## Rhesus macaque amniotic fluid proteome: gestational day 135 versus day 85 (1 to 166 of 499)

Amniotic fluid was drawn by repeated ultrasound-guided amniocentesis from the same pregnant rhesus macaques at several points in gestation, and albumin was removed before the proteins were measured. Day 85 corresponds roughly to week 20 of human pregnancy and day 135 to about week 33. Amniotic fluid is made largely of fetal urine and lung fluid in later gestation and is swallowed by the fetus, so its proteins reflect the developing kidney, lung, gut and skin as well as the placenta and maternal circulation.

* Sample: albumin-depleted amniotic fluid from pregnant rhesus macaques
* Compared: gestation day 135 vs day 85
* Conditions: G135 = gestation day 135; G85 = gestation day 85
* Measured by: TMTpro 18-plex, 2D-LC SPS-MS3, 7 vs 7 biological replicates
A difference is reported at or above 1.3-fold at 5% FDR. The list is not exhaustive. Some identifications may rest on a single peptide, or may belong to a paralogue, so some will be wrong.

Of 1262 proteins tested, 253 were higher and 246 lower in “G135” than in “G85”.

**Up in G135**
* TCHH, Trichohyalin [44×, 5/5 agree]
* SCGB2A1, Secretoglobin family 2A member 1 [39×, 7/7 agree]
* MUCL1, Uncharacterized protein [25×, 7/7 agree]
* BPIFA4, BPI1 domain-containing protein [13×, 7/7 agree]
* LCN2, Lipocalin 2 [8.8×, 7/7 agree]
* BPIFB2, BPI fold containing family B member 2 [8.7×, 7/7 agree]
* LOC722305, Ovostatin homolog 2-like [8.2×, 7/7 agree]
* BPIFB1, BPI fold containing family B member 1 [7×, 7/7 agree]
* SFTPD, Pulmonary surfactant-associated protein D [6.8×, 7/7 agree]
* SFTPA1, Pulmonary surfactant-associated protein A [6.8×, 6/7 agree]
* PI15, Peptidase inhibitor 15 [6.6×, 7/7 agree]
* ALDH3A1, Aldehyde dehydrogenase [6.4×, 5/5 agree]
* KLK3, Prostate-specific antigen [6.3×, 7/7 agree]
* LPO, Lactoperoxidase [6.2×, 7/7 agree]
* C4H6orf58, Chromosome 4 C6orf58 homolog [5.8×, 7/7 agree]
* ADA, Adenosine deaminase [5.5×, 7/7 agree]
* CA6, Carbonic anhydrase [5.4×, 7/7 agree]
* CTSV, Cathepsin V [5.2×, 5/5 agree]
* SULF2, Extracellular sulfatase [4.9×, 7/7 agree]
* ADAM10, Disintegrin and metalloproteinase domain-containing protein 10 [4.8×, 7/7 agree]
* ARG1, Arginase [4.7×, 7/7 agree]
* PODN, Podocan [4.6×, 7/7 agree]
* ADM, Pro-adrenomedullin [4.2×, 4/4 agree]
* GBP6, Guanylate binding protein family member 6 [4.2×, 7/7 agree]
* PM20D1, Peptidase M20 domain containing 1 [4.2×, 7/7 agree]
* OMD, Osteomodulin [4.2×, 7/7 agree]
* LYZ, Lysozyme C [4.2×, 7/7 agree]
* LOC703642, Cystatin domain-containing protein [4.2×, 4/5 agree]
* CHI3L1, Chitinase-3-like protein 1 [4×, 7/7 agree]
* SCGB1A1, Uteroglobin [3.9×, 7/7 agree]
* COL8A1, Collagen type VIII alpha 1 chain [3.8×, 7/7 agree]
* LTF, Lactotransferrin [3.7×, 7/7 agree]
* AKR1B10, Aldo-keto reductase family 1 member B10 [3.7×, 5/5 agree]
* HLA-E, Major histocompatibility complex, class I, E [3.7×, 7/7 agree]
* CSTB, Cystatin B [3.7×, 7/7 agree]
* BPIFA2, BPI fold containing family A member 2 [3.6×, 5/5 agree]
* LCN15, Lipocalin 15 [3.4×, 7/7 agree]
* LOC114674161, Galectin [3.4×, 4/4 agree]
* CPXM2, Carboxypeptidase X, M14 family member 2 [3.4×, 7/7 agree]
* SCGB1C1, Secretoglobin family 1C member 1 [3.3×, 5/5 agree]
* LOC114669732, Chorionic somatommamotropin hormone 4 [3.3×, 7/7 agree]
* MANSC1, MANSC domain containing 1 [3.3×, 7/7 agree]
* SERPINA12, Serpin family A member 12 [3.3×, 7/7 agree]
* NFASC, Neurofascin [3.3×, 7/7 agree]
* SEMA3A, Semaphorin 3A [3.2×, 5/5 agree]
* CAVIN1, Caveolae associated protein 1 [3.2×, 5/5 agree]
* C20H16orf89, Chromosome 20 C16orf89 homolog [3.2×, 5/5 agree]
* GSTA3, Glutathione S-transferase [3.1×, 7/7 agree]
* OS9, OS9 endoplasmic reticulum lectin [3.1×, 7/7 agree]
* SPP1, Osteopontin isoform a [3.1×, 7/7 agree]
* CTSB, Cathepsin B [3.1×, 7/7 agree]
* SERPINE2, Serpin family E member 2 [3×, 7/7 agree]
* LAMA4, Laminin subunit alpha 4 [3×, 7/7 agree]
* LIPF, Lipase [3×, 7/7 agree]
* SLPI, Secretory leukocyte peptidase inhibitor [3×, 7/7 agree]
* SLIT3, Slit guidance ligand 3 [3×, 5/5 agree]
* PLBD1, Phospholipase B-like [2.9×, 5/5 agree]
* S100A4, Protein S100 [2.9×, 7/7 agree]
* S100A8, Protein S100 [2.9×, 7/7 agree]
* ACP3, Acid phosphatase 3 [2.9×, 7/7 agree]
* WFDC2, WAP four-disulfide core domain 2 [2.8×, 7/7 agree]
* A0A5F8A6E2, Ig-like domain-containing protein [2.8×, 7/7 agree]
* SERPINB5, Serpin B5 [2.7×, 7/7 agree]
* PRL, Prolactin [2.7×, 7/7 agree]
* CHAD, Chondroadherin [2.7×, 5/5 agree]
* IL1R1, Interleukin 1 receptor type 1 [2.6×, 7/7 agree]
* LOC701715, C-type lectin domain-containing protein [2.6×, 7/7 agree]
* GDF15, Growth differentiation factor 15 [2.6×, 7/7 agree]
* TPPP3, Tubulin polymerization-promoting protein family member 3 [2.6×, 7/7 agree]
* SOD1, Superoxide dismutase [Cu-Zn] [2.6×, 7/7 agree]
* CAST, Calpastatin [2.6×, 7/7 agree]
* PIGR, Polymeric immunoglobulin receptor [2.6×, 7/7 agree]
* GALNT1, Polypeptide N-acetylgalactosaminyltransferase [2.5×, 7/7 agree]
* SELENBP1, Selenium-binding protein 1 [2.5×, 7/7 agree]
* HNRNPK, Heterogeneous nuclear ribonucleoprotein K [2.4×, 7/7 agree]
* BPIFB4, BPI fold containing family B member 4 [2.4×, 7/7 agree]
* ITM2B, Integral membrane protein 2 [2.4×, 7/7 agree]
* CRYAB, Alpha-crystallin B chain [2.4×, 5/5 agree]
* TP53I3, Tumor protein p53 inducible protein 3 [2.4×, 7/7 agree]
* SERPINB1, Serpin family B member 1 [2.4×, 7/7 agree]
* INHA, Inhibin alpha chain [2.4×, 7/7 agree]
* CST2, Cystatin domain-containing protein [2.3×, 7/7 agree]
* SLC38A10, Solute carrier family 38 member 10 [2.3×, 5/5 agree]

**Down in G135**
* MUC13, Mucin 13, cell surface associated [10×, 7/7 agree]
* LOC722294, Uncharacterized protein [9×, 7/7 agree]
* DCN, Decorin [8×, 7/7 agree]
* LAMC1, Laminin subunit gamma-1 [7.6×, 7/7 agree]
* A0A5F7ZMZ9, Mucin 2, oligomeric mucus/gel-forming [7.1×, 5/5 agree]
* LAMA2, Laminin subunit alpha 2 [6.8×, 7/7 agree]
* AFP, Alpha fetoprotein [6.7×, 7/7 agree]
* PZP, PZP alpha-2-macroglobulin like [6.3×, 7/7 agree]
* F5, Coagulation factor V [5.6×, 7/7 agree]
* C1R, Complement subcomponent C1r [5.3×, 7/7 agree]
* LAMB1, Laminin subunit beta 1 [5.3×, 7/7 agree]
* BGN, Biglycan [4.4×, 7/7 agree]
* COL3A1, Collagen alpha-1(III) chain preproprotein [4.4×, 7/7 agree]
* COL1A1, Collagen alpha-1(I) chain preproprotein [4.4×, 7/7 agree]
* MASP1, MBL associated serine protease 1 [4.2×, 7/7 agree]
* THBS3, Thrombospondin 3 [4.2×, 7/7 agree]
* CDHR2, Cadherin related family member 2 [4.2×, 7/7 agree]
* CEL, Carboxyl ester lipase [4.1×, 7/7 agree]
* COL1A2, Collagen type I alpha 2 chain [4.1×, 7/7 agree]
* PI16, Peptidase inhibitor 16 [4.1×, 7/7 agree]
* LAMB2, Laminin subunit beta-2 [4.1×, 7/7 agree]
* CHRDL2, Chordin like 2 [4.1×, 4/4 agree]
* LAMC3, Laminin subunit gamma 3 [4×, 7/7 agree]
* CCN3, Cellular communication network factor 3 [3.9×, 7/7 agree]
* C1S, Complement C1s [3.7×, 7/7 agree]
* COL5A1, Collagen type V alpha 1 chain [3.7×, 7/7 agree]
* ACE2, Angiotensin-converting enzyme [3.6×, 7/7 agree]
* CD36, Platelet glycoprotein 4 [3.6×, 7/7 agree]
* FABP1, Fatty acid-binding protein, liver [3.5×, 7/7 agree]
* SVEP1, Sushi, von Willebrand factor type A, EGF and pentraxin domain containing 1 [3.5×, 7/7 agree]
* TFF2, Trefoil factor 2 [3.5×, 7/7 agree]
* A0A1D5QE93, VWFD domain-containing protein [3.4×, 7/7 agree]
* C1QB, Complement C1q B chain [3.3×, 7/7 agree]
* FBLN2, Fibulin 2 [3.3×, 7/7 agree]
* C1QC, Complement C1q C chain [3.2×, 7/7 agree]
* CLCA2, Chloride channel accessory 1 [3.1×, 5/5 agree]
* AMBP, Protein AMBP [3.1×, 7/7 agree]
* PNLIPRP2, Triacylglycerol lipase [3.1×, 5/5 agree]
* STC1, Stanniocalcin 1 [3×, 7/7 agree]
* EHD1, EH domain containing 1 [3×, 5/5 agree]
* AP2A1, AP-2 complex subunit alpha [3×, 4/5 agree]
* FBLN1, Fibulin-1 [3×, 7/7 agree]
* SCUBE2, Signal peptide, CUB domain and EGF like domain containing 2 [2.9×, 7/7 agree]
* CD63, Tetraspanin [2.9×, 7/7 agree]
* COL6A1, Collagen alpha-1(VI) chain [2.9×, 7/7 agree]
* LUM, Lumican [2.9×, 7/7 agree]
* SSC5D, Scavenger receptor cysteine rich family member with 5 domains [2.8×, 7/7 agree]
* VNN1, Vanin 1 [2.8×, 7/7 agree]
* ADAMTSL3, ADAMTS like 3 [2.8×, 7/7 agree]
* LAMB3, Laminin subunit beta 3 [2.8×, 7/7 agree]
* APOB, Apolipoprotein B [2.7×, 7/7 agree]
* WNT5B, Protein Wnt [2.7×, 7/7 agree]
* MEP1A, Meprin A subunit alpha [2.7×, 7/7 agree]
* CTHRC1, Collagen triple helix repeat containing 1 [2.6×, 7/7 agree]
* MFGE8, Milk fat globule EGF and factor V/VIII domain containing [2.5×, 7/7 agree]
* SI, Sucrase-isomaltase [2.5×, 7/7 agree]
* SPON1, Spondin-1 [2.5×, 7/7 agree]
* CD163, CD163 molecule [2.4×, 7/7 agree]
* TGFBI, Transforming growth factor beta induced [2.4×, 7/7 agree]
* MRC2, Mannose receptor C type 2 [2.4×, 7/7 agree]
* PLOD2, Procollagen-lysine,2-oxoglutarate 5-dioxygenase 2 [2.4×, 7/7 agree]
* COLEC10, Collectin subfamily member 10 [2.4×, 7/7 agree]
* NT5E, 5'-nucleotidase [2.4×, 7/7 agree]
* MRC1, Mannose receptor C-type 1 [2.4×, 7/7 agree]
* SDCBP, Syndecan binding protein [2.4×, 7/7 agree]
* COL5A2, Collagen type V alpha 2 chain [2.3×, 7/7 agree]
* LGALS3BP, Galectin 3 binding protein [2.3×, 7/7 agree]
* CDH3, Cadherin 3 [2.3×, 7/7 agree]
* CD9, Tetraspanin [2.3×, 4/4 agree]
* CNTN1, Contactin 1 [2.3×, 7/7 agree]
* GNB2, G protein subunit beta 2 [2.3×, 4/5 agree]
* PTX3, Pentraxin 3 [2.3×, 6/7 agree]
* PLTP, Phospholipid transfer protein [2.2×, 7/7 agree]
* CFP, Complement factor properdin [2.2×, 7/7 agree]
* NRP2, Neuropilin [2.2×, 7/7 agree]
* CPA1, Carboxypeptidase A1 [2.2×, 6/7 agree]
* MME, Neprilysin [2.2×, 7/7 agree]
* F7GIC0, VWFD domain-containing protein [2.2×, 7/7 agree]
* CPE, Carboxypeptidase E [2.2×, 7/7 agree]
* CYTL1, Cytokine like 1 [2.1×, 7/7 agree]
* HRG, Histidine rich glycoprotein [2.1×, 7/7 agree]
* LOXL3, Lysyl oxidase homolog [2.1×, 5/5 agree]
* LY6G6C, Lymphocyte antigen 6 family member G6C [2.1×, 6/7 agree]

Many of the proteins that rise are secretory and antimicrobial products of the airways and glands, including surfactant proteins A and D, BPIFA4, BPIFB1, BPIFB2, secretoglobin 2A1, lysozyme, lactoperoxidase and lipocalin 2, consistent with maturing fetal lung and airway secretion. The proteins that fall include alpha-fetoprotein, basement-membrane laminins, fibrillar collagens I, III and V, and intestinal brush-border and mucus proteins such as sucrase-isomaltase, CDHR2, MUC13, mucin 2 and liver-type fatty-acid-binding protein. Trichohyalin, a hair-follicle protein, shows the largest rise.